== GLIPR1 Glioma pathogenesis-related protein 1 in Homo sapiens [P48060] ==

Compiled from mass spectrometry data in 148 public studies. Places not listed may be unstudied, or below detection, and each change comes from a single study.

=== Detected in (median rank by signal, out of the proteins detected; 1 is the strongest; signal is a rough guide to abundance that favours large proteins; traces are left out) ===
SCaBER cells | rank 1400 of 5400 (1 study)
microglia | rank 1900 of 7200 (1 study)
3D bone model | rank 1500 of 3300 (1 study)
blood neutrophils | rank 1600 of 3800 (7 studies, 1200 to 2400)
iPSC-derived microglia | rank 2200 of 6500 (3 studies, 770 to 3400)
NCI-H2030 cells | rank 2000 of 5000 (1 study)
DKFZ-BT66 cells | rank 2200 of 5700 (1 study)
neutrophils | rank 1600 of 2800 (1 study)
mature monocyte-derived dendritic cells (Homo sapiens with human herpesvirus 2) | rank 1900 of 3800 (1 study)
CD8+ T cell clones | rank 1600 of 2800 (1 study)
umbilical vein endothelial cells | rank 2700 of 6500 (1 study)
DKFZ-BT40 cells | rank 2500 of 5600 (1 study)
monocyte-derived mature dendritic cells (Homo sapiens with Human alphaherpesvirus 2) | rank 2100 of 3900 (1 study)
bile duct | rank 2400 of 4600 (1 study)
monocyte-derived mature dendritic cells | rank 2200 of 3900 (1 study)
glioblastoma primary cells | rank 2000 of 3200 (1 study)
OECM-1 cells | rank 3000 of 6700 (1 study)
HSMM-C3 cells | rank 2400 of 4100 (1 study)
monocyte-derived macrophages | rank 2900 of 5700 (3 studies, 2600 to 3800)
RPTEC/TERT1 cells | rank 2600 of 4000 (1 study)
SNU-423 cells | rank 3400 of 6600 (1 study)
low-grade serous ovarian carcinoma cell lines | rank 3100 of 5500 (1 study)
RKO cells | rank 3500 of 7000 (3 studies, 1300 to 4800)
EGI-1 cells | rank 3200 of 5800 (1 study)
fibroblasts | rank 3600 of 7200 (2 studies, 2700 to 4500)
hTERT RPE-1 cells | rank 3800 of 7800 (2 studies, 3500 to 4000)
astrocytes | rank 3000 of 4800 (2 studies, 2400 to 3500)
colorectal tumor | rank 4300 of 10000 (1 study)
RCC4 cells | rank 3400 of 6300 (1 study)
U251 cells | rank 3500 of 6600 (2 studies, 3300 to 3800)
cardiac fibroblasts | rank 2700 of 3900 (1 study)
AML cells | rank 3300 of 5700 (1 study)
AML blasts | rank 3400 of 5800 (2 studies, 3300 to 3400)
glioma stem cells | rank 3800 of 7000 (1 study)
thoracic aorta | rank 3800 of 6800 (1 study)
foreskin fibroblasts | rank 3900 of 7200 (1 study)
AC16 cells (Homo sapiens with Severe acute respiratory syndrome coronavirus 2) | rank 3000 of 4400 (1 study)
BJ-5ta cells | rank 3700 of 6400 (1 study)
MDA-MB-231 cells | rank 3500 of 5700 (11 studies, middle half 2100 to 4600)
THP-1 macrophages | rank 3500 of 5500 (3 studies, 2500 to 3900)
pericytes | rank 3900 of 6500 (1 study)
bladder cancer cell lines | rank 3300 of 4900 (1 study)
UM-UC-3 cells | rank 3500 of 5200 (1 study)
mesenchymal stem cells | rank 4100 of 7200 (2 studies, 3700 to 4500)
U2OS cells | rank 4100 of 7100 (4 studies, 2300 to 5500)
placenta barrier model | rank 4100 of 7000 (1 study)
skin fibroblasts | rank 4200 of 7300 (2 studies, 3500 to 4900)
SH-SY5Y cells | rank 4500 of 8400 (1 study)
CD8+ CAR-T cells | rank 3900 of 6400 (1 study)
MDA-MB-231-LM2 cells | rank 3700 of 5600 (1 study)
EA.hy926 cells | rank 4500 of 7900 (2 studies, 4200 to 4700)
A549 cells (Homo sapiens with Influenza B virus) | rank 3700 of 5300 (1 study)
iPSC-derived macrophages | rank 4300 of 7200 (2 studies, 3700 to 4900)
1BR3-hTERT cells | rank 4400 of 7400 (1 study)
head and neck squamous cell carcinoma tumor | rank 4900 of 9200 (1 study)
GAMG cells | rank 4200 of 6600 (1 study)
SUM159PT cells | rank 4200 of 6800 (2 studies, 3600 to 4900)
dermal fibroblasts | rank 4100 of 6400 (3 studies, 3300 to 4200)
Hs 578T cells | rank 3900 of 5800 (1 study)
HFFF-TERT fibroblasts (Homo sapiens with Vaccinia virus) | rank 4300 of 6900 (2 studies, 3600 to 5100)
astrocytes (Homo sapiens with Severe acute respiratory syndrome coronavirus 2) | rank 3900 of 5600 (1 study)
HT-1080 cells | rank 4700 of 8200 (3 studies, 1400 to 5100)
pericytes (Homo sapiens with Human immunodeficiency virus 1 with Severe acute respiratory syndrome coronavirus 2) | rank 4400 of 6500 (1 study)
ARPE-19 cells | rank 5000 of 8300 (1 study)
A-498 cells | rank 4800 of 7400 (1 study)
SK-MEL-147 cells | rank 5000 of 8000 (1 study)
HFFF-TERT fibroblasts | rank 4600 of 6900 (2 studies, 3900 to 5300)
pericytes (Homo sapiens with Severe acute respiratory syndrome coronavirus 2) | rank 4500 of 6500 (1 study)
leukemic stem/progenitor cells | rank 4900 of 7800 (1 study)
BLM cells | rank 4900 of 7700 (1 study)
LM2 cells | rank 4800 of 7400 (1 study)
renal proximal tubular epithelial cells (Homo sapiens with BK polyomavirus) | rank 4900 of 7500 (1 study)
renal proximal tubular epithelial cells | rank 4900 of 7500 (1 study)
kidney tubular epithelial cells | rank 5500 of 9200 (1 study)
synovial membrane | rank 4900 of 7000 (1 study)
lentoid bodies | rank 5600 of 8700 (1 study)
PANC-1 cells | rank 5600 of 8400 (1 study)
mobilized peripheral blood CD34+ cells | rank 5600 of 8300 (1 study)
OPM-2 cells | rank 5600 of 8100 (1 study)
JJN-3 cells | rank 5800 of 8400 (1 study)
PC-3 cells | rank 6100 of 9000 (1 study)
Huh7 cells | rank 7000 of 10000 (2 studies, 6700 to 7200)
1321N1 cells | rank 7200 of 11000 (1 study)

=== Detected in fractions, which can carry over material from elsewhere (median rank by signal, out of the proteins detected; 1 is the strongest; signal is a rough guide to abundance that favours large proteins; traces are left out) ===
vascular smooth muscle cells, extracellular vesicles | rank 1100 of 3900 (1 study)

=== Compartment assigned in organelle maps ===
plasma membrane | U2OS cells

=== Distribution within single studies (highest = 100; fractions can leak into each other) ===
thyroid cancer cells 100, kidney cancer cell lines 74, central nervous system cancer cell lines 61, urinary tract cancer cells 43, down to large intestine cancer cell lines 7
hCMEC/D3 cells plasma membrane 100, hCMEC/D3 cells crude membranes 54, HBMEC/ciB cells plasma membrane 49, HBMEC/ciB cells crude membranes 25
BT-549 cells 100, HCC1954 cells 25, HCC1937 cells 18, HCC1187 cells 16, down to SK-BR-3 cells 5
HCC38 cells 100, HCC1143 cells 69, SUM149PT cells 62, MDA-MB-157 cells 44, down to MCF7 cells 11
BT-549 cells 100, MDA-MB-231 cells 71, HCC1937 cells 40, HCC1599 cells 36, down to MDA-MB-468 cells 27
DND-41 cells 100, BE-13 cells 58, TALL-104 cells 52, Kasumi-10 cells 42, down to NALM-6 cells 3
RPE1 cells 100, U2OS cells 25, HEK293T cells 2, HCT116 cells 1
HLE cells 100, HLF cells 90, SNU-182 cells 52, PH5CH hepatocytes 39, down to HepG2 cells 9
HLE cells 100, HLF cells 90, SNU-182 cells 52, PH5CH cells 38, down to HepG2 cells 9
BT-549 cells 100, MDA-MB-231 cells 78, MCF10A cells 5
fractions of MDA-MB-231 cells: motile vesicles 100, blebbisomes 41, large extracellular vesicles 38, small extracellular vesicles 14

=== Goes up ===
bleomycin (60 ug/mL, 72 h) vs DMSO control [human A549 lung adenocarcinoma cells]: 1.9-fold (n=5)
BT-549 triple-negative breast cancer cells vs non-tumorigenic MCF-10A cells [human BT-549 breast cancer cells vs human MCF-10A breast epithelial cells]: 12-fold (n=9)
TGFB1 (10 ng/mL, 48 h) vs untreated [human HCCLM3 hepatocellular carcinoma cells]: 1.9-fold (n=3)
MG132 (from 2 h after infection) vs no MG132, in vaccinia virus infection at 12 h [human HFFF-TERT fibroblasts]: 1.6-fold (n=3)
induced hepatocytes vs iPSCs, both control [induced hepatocytes differentiated from human iPSCs in culture vs human induced pluripotent stem cells]: quantified only in iHep control (n=5)
day 17 of differentiation vs day 0 [human induced pluripotent stem cells differentiated into keratinocytes in culture]: quantified only in Day 17 (n=5)
passage 0 vs day 17 of differentiation [human induced pluripotent stem cells differentiated into keratinocytes in culture]: 1.6-fold (n=5)
erdafitinib-resistant vs parental [human JMSU1 bladder cancer cells]: 2.7-fold (n=3)
chronic BRAF-inhibitor resistant vs parental, both DMSO-treated [human K029A melanoma cells]: 10-fold (n=3)
TGF-β1 (10 days) vs untreated [human MCF10A cells]: 1.6-fold (n=2)
MDA-MB-231 triple-negative breast cancer cells vs non-tumorigenic MCF-10A cells [human MDA-MB-231 breast cancer cells vs human MCF-10A breast epithelial cells]: 9.9-fold (n=9)
day 18 vs day 0 of neuronal induction, 2D culture [human ReNcell neural stem cells differentiated into neurons]: 1.8-fold (n=2)
palbociclib alone (enlarged) vs palbociclib plus Torin1 for 6 days [human RPE1 cells arrested in G1 with palbociclib]: 1.7-fold (n=3)
enlarged cells vs contact-inhibited cells, both in palbociclib for 6 days [human RPE1 cells arrested in G1 with palbociclib]: 1.6-fold (n=3)
PMA-differentiated M0 macrophages vs undifferentiated THP-1 monocytes [PMA-differentiated human THP-1 macrophages vs human THP-1 cells]: quantified only in M0 (n=3)

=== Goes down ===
ITM2B knockdown vs control [migrasomes purified from human 786-O renal carcinoma cells]: 1.8-fold (n=3)
HIV-1 and SARS-CoV-2 co-infection vs mock [primary human brain astrocytes cultured from healthy cortical tissue]: 1.4-fold (n=3)
5 µM FRB56 vs untreated [patient-derived GNS166 glioma stem cells cultured as adherent neural stem cell cultures]: 1.6-fold (n=4)
Torin2 (24 h) vs DMSO [human HMC3 microglial cells]: 1.6-fold (n=3)
serum starvation (0.01% FBS, 1 day) vs complete medium [proliferative early-passage human IMR90 lung fibroblasts]: 2.2-fold (n=3)
iPSC 201B7 vs parental dermal fibroblasts [human induced pluripotent stem cells 201B7 vs human dermal fibroblasts HDF1388 in culture]: quantified only in Fibroblasts (n=3)
differentiation day 1 (24 h) vs proliferating myoblasts (day -1) [immortalized human KM155C25 skeletal muscle satellite cells]: 1.4-fold (n=3)
differentiation day 2 (48 h) vs proliferating myoblasts (day -1) [immortalized human KM155C25 skeletal muscle satellite cells]: 1.9-fold (n=3)
differentiation day 3 (72 h) vs proliferating myoblasts (day -1) [immortalized human KM155C25 skeletal muscle satellite cells]: 2.9-fold (n=3)
differentiation day 4 (96 h) vs proliferating myoblasts (day -1) [immortalized human KM155C25 skeletal muscle satellite cells]: 3.4-fold (n=3)
large cell neuroendocrine carcinoma vs adenocarcinoma [early-stage non-small cell lung cancer tumours]: 1.3-fold (n=10)
A-83-01 vs no inhibitor, both with TGFb [human LX2 hepatic stellate cells]: 1.6-fold (n=3)
CPYPP (10 µM, 24 h) vs untreated [human MDA-MB-435 cells]: 2.3-fold (n=2)
100 nM crenolanib vs DMSO control [human MOLM-14 acute myeloid leukemia cells]: 1.7-fold (n=3)
KANSL2 overexpression vs empty-vector control [human NCI-H929 multiple myeloma cells]: 1.4-fold (n=4)
rosiglitazone vs DMSO (8 days) [in vitro differentiated human SGBS adipocytes]: 1.8-fold (n=3)
10 µM TBBPA vs DMSO (8 days) [in vitro differentiated human SGBS adipocytes]: 2-fold (n=4)
10 µM TBBPS vs DMSO (8 days) [in vitro differentiated human SGBS adipocytes]: 2.3-fold (n=4)
10 µM TCBPA vs DMSO (8 days) [in vitro differentiated human SGBS adipocytes]: 2.2-fold (n=4)
10 µM TCBPS vs DMSO (8 days) [in vitro differentiated human SGBS adipocytes]: 1.9-fold (n=4)
CDS2 knockout vs control sgRNA [human SK-MEL-2 melanoma cells]: 2.8-fold (n=4)
10 µM L41 (72 h) vs untreated [human U251 glioblastoma cells]: 1.8-fold (n=3)
temozolomide for 6 days vs untreated [human U251 glioblastoma cells under continuous temozolomide treatment]: 2.7-fold (n=5)

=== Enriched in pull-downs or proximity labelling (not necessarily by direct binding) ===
anti-PD-L1 proximity biotinylation pull-down vs IgG1 isotype control [streptavidin pull-downs of surface proximity-biotinylated proteins from human BLM melanoma cells]: 5.6-fold (n=3)
CD47 pull-down vs control vector [anti-HA pull-downs from human glioblastoma cells]: 7.2-fold (n=3)
endocytosed biotinylated capture vs control capture, hypoxia [streptavidin pull-downs from patient-derived glioblastoma culture U3047MG]: quantified only in Endocytosed hypoxia (n=3)
biotin-labelled surface pull-down vs no-biotin control [surface-biotinylated proteins from human U-87 MG glioblastoma cells]: quantified only in U87 biotin (n=3)
surface-biotinylated capture vs control capture, normoxia [streptavidin pull-downs from human U87MG glioma cells]: quantified only in Surface normoxia (n=3)
surface-biotinylated capture vs control capture, hypoxia [streptavidin pull-downs from human U87MG glioma cells]: quantified only in Surface hypoxia (n=3)
endocytosed biotinylated capture vs control capture, normoxia [streptavidin pull-downs from human U87MG glioma cells]: quantified only in Endocytosed normoxia (n=3)
endocytosed biotinylated capture vs control capture, hypoxia [streptavidin pull-downs from human U87MG glioma cells]: quantified only in Endocytosed hypoxia (n=3)

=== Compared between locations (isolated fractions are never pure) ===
membrane/organelle fraction vs cytosol, resting cells [Homo sapiens CD4+ T cells]: 5.7-fold higher (n=3)
cultured fibroblasts vs cultured keratinocytes [Homo sapiens]: quantified only in fibroblasts (n=5)
nuclear vs cytoplasmic fraction, mock-infected [Homo sapiens foreskin fibroblasts]: 5.8-fold higher (n=3)
plasma membrane vs crude membrane in HBMEC/ciB cells [Homo sapiens HBMEC/ciB cells]: 1.9-fold higher (n=3)
HBMEC/ciB vs hCMEC/D3 plasma membrane [Homo sapiens plasma membrane]: 1.9-fold lower (n=3)
plasma membrane vs crude membrane in hCMEC/D3 cells [Homo sapiens hCMEC/D3 cells]: 1.7-fold higher (n=3)
immortalized HCMEC/D3 cells vs primary HBMVEC [Homo sapiens]: 1.6-fold higher (n=3)
HLE cells vs PH5CH hepatocytes [Homo sapiens]: 2.6-fold higher (n=3)
MoVes vs small EVs [extracellular vesicles from human MDA-MB-231 breast cancer cells]: 6.8-fold higher (n=3)
RKO cells vs iPSCs [Homo sapiens]: 11-fold higher (n=3)
whole adipose tissue vs stromal vascular fraction [Homo sapiens]: 4.7-fold higher (n=7)